== Mus musculus Slc6a8 (Sodium- and chloride-dependent creatine transporter 1) ==

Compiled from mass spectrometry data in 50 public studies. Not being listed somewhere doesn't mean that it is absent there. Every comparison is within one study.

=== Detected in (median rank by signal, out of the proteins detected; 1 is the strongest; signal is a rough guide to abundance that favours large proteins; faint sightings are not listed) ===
- blastocyst	rank 1200 of 4400 (3 studies, 720 to 1400)
- cerebral cortex	rank 2500 of 7100 (2 studies, 590 to 4500)
- morula	rank 2400 of 4300 (2 studies, 2000 to 2800)
- kidney tubules	rank 3000 of 6100 (2 studies, 2800 to 3100)
- mixed forebrain culture	rank 2300 of 3300 (1 study)
- cortex	rank 3400 of 6700 (1 study)
- glomerulus	rank 3300 of 6200 (2 studies, 1800 to 4800)
- cortical neurons	rank 4000 of 8600 (1 study)
- hippocampal neurons	rank 3700 of 7300 (2 studies, 2700 to 4700)
- hippocampus	rank 3600 of 6800 (3 studies, 630 to 5000)
- kidney	rank 3700 of 6300 (10 studies, middle half 3200 to 4200)
- small intestine epithelium	rank 3400 of 4900 (1 study)
- IMG microglial cells	rank 4400 of 7700 (2 studies, 3600 to 5200)
- spinal cord stem cell cultures	rank 4600 of 7700 (1 study)
- cortical astrocytes	rank 4400 of 6500 (1 study)
- podocytes	rank 4700 of 7400 (1 study)
- brain	rank 5200 of 8900 (4 studies, 1600 to 6500)
- embryonic stem cells	rank 4700 of 7000 (2 studies, 4600 to 4900)
- pancreatic cancer cells	rank 4900 of 7100 (1 study)
- hepatoma cells	rank 5800 of 8600 (1 study)

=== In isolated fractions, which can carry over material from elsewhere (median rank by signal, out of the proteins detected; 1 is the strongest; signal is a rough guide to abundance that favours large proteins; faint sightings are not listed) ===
- striatum, synaptosomes	rank 1100 of 7800 (1 study)

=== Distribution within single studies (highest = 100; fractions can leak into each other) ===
- blastocyst 100, morula 26, 8-cell embryo 14
- kidney 100, brain 47, liver 22
- fractions of 4T1 cells: small extracellular vesicles 100, motile vesicles 30, 2800 g pellet 15, large extracellular vesicles 14, down to blebbisomes 14

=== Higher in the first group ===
- mouse oocytes and preimplantation embryos; 8-cell embryo vs 4-cell embryo: quantified only in 8-cell (n=3)
- blastocysts from C57BL/6J female x PWK/PhJ male mice, cultured in vitro from 8-cell embryos vs full-grown oocytes of C57BL/6J female mice; blastocyst vs full-grown oocyte: quantified only in Blastocyst (n=2)
- single pre-implantation mouse embryos; mTOR inhibitor (5 days) vs normal E4.5: 1.7× (n=4)
- membrane fraction of bone marrow cells from INR leukemic mice cultured ex vivo; methyl beta-cyclodextrin (24 h) vs vehicle: 1.7× (n=3)
- membrane fraction of bone marrow cells from INR leukemic mice co-cultured with bone marrow endothelial cells; Compound 27 Elovl1 inhibitor (7 days) vs vehicle: 2.6× (n=3)
- 46C mouse embryonic stem cells; 2i + LIF medium vs serum + LIF medium: 6× (n=2)
- mouse Hepa1-6 hepatoma cells; 6-AN/Cys@ZIF-8 (24 h) vs untreated: 2× (n=4)
- immortalized adult-derived mouse microglial (IMG) cells; LPS (24 h) vs untreated, in wild type cells: 1.7× (n=3)
- immortalized adult-derived mouse microglial (IMG) cells; LPS (24 h) vs untreated, in Kdm5b knockout cells: 1.5× (n=3)
- kidney of C57BL/6J mice; 4 weeks vs 1 week of age: 3.5× (n=10)
- macrophages differentiated in culture from mouse Hoxb8 progenitors with M-CSF; LPS (100 ng/ml, 24 h) vs untrained: 2× (n=4)
- mouse oocytes and preimplantation embryos; morula vs 8-cell embryo: 1.9× (n=3)

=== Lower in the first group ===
- single pre-implantation mouse embryos; L-carnitine vs none, both under mTOR inhibitor for 2 days: 2.2× (n=5)
- single pre-implantation mouse embryos; L-carnitine vs none, both under mTOR inhibitor for 5 days: 2.2× (n=4)
- mouse embryonic stem cells (E14TG2a) differentiated towards epiblast-like cells; 48 h of epiblast-like cell induction vs untreated: 2.9× (n=4)
- mouse embryonic stem cells (E14TG2a) differentiated towards epiblast-like cells; 72 h of epiblast-like cell induction vs untreated: quantified only in 0 min (n=4)
- mouse E14Tg2a embryonic stem cells; serum/LIF steady state vs 2iL ground state: quantified only in 2iL ground state (n=3)
- mouse E14Tg2a embryonic stem cells; epiblast-like stem cells (72 h) vs 2iL ground state: quantified only in 2iL ground state (n=3)
- mouse E14Tg2a embryonic stem cells; 2iL to serum/LIF for 1 day vs 2iL: quantified only in 2iL ground state (n=3)
- mouse E14Tg2a embryonic stem cells; 2iL to serum/LIF for 3 days vs 2iL: quantified only in 2iL ground state (n=3)
- mouse E14Tg2a embryonic stem cells; 2iL to serum/LIF for 7 days vs 2iL: quantified only in 2iL ground state (n=3)
- kidney of adult male C57BL/6 mice; sepsis-associated acute kidney injury vs sepsis without kidney injury, both 24 h after LPS: 1.6× (n=6)
- mouse MH22a hepatoma cells; tirapazamine-resistant subline (kept in 5 µM tirapazamine) vs parental line: 1.3× (n=3)

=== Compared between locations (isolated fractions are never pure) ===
- extracellular vesicles from mouse 4T1 breast cancer cells; MoVes vs small EVs: 2.6× lower (n=3)
- extracellular vesicles from mouse 4T1 breast cancer cells; MoVes vs large EVs: 1.9× higher (n=3)
- Mus musculus; dorsal spinal cord vs dorsal root ganglia: 3× higher (n=6)
- Mus musculus; kidney vs brain: 2.4× higher (n=2)
- Mus musculus; kidney vs brain: 2.1× higher (n=2)

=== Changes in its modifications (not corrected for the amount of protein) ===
- Y11 phosphotyrosine (Q8VBW1): mouse NMuMG mammary epithelial cells stably expressing the indicated construct; Fgfr2 lacking exon 18 vs full-length Fgfr2: 4.9× higher (n=3)
- Y606 phosphotyrosine (Q8VBW1): mouse NMuMG mammary epithelial cells stably expressing the indicated construct; Fgfr2 lacking exon 18 vs full-length Fgfr2: quantified only in Fgfr2-dE18 (n=3)